Title: Rattus norvegicus Chd8, Chromodomain-helicase-DNA-binding protein 8 [Q9JIX5]

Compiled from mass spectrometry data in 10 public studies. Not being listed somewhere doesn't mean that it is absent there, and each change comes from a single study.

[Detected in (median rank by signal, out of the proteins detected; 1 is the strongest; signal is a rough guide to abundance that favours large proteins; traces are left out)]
* heart primordium | #1500 of 7200 (1 study)
* primitive heart tube | #2200 of 7100 (1 study)
* INS-1 832/13 cells | #1500 of 3200 (1 study)
* R28 cells | #2300 of 4200 (1 study)
* astrocytes | #2200 of 3700 (1 study)
* Sertoli cells | #2800 of 4400 (1 study)
* thymus | #2700 of 3800 (1 study)
* INS-1 cells | #3400 of 5000 (1 study)
* heart | #4300 of 6700 (1 study)
* neurointermediate lobe of pituitary | #5300 of 7800 (1 study)
* INS-1E cells | #6200 of 10000 (1 study)

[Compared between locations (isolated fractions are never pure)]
* Rattus norvegicus INS-1E cells | membrane fraction vs total lysate | 1.7-fold higher (n=3)
* Rattus norvegicus INS-1E cells | nucleus vs total lysate | 2-fold higher (n=3)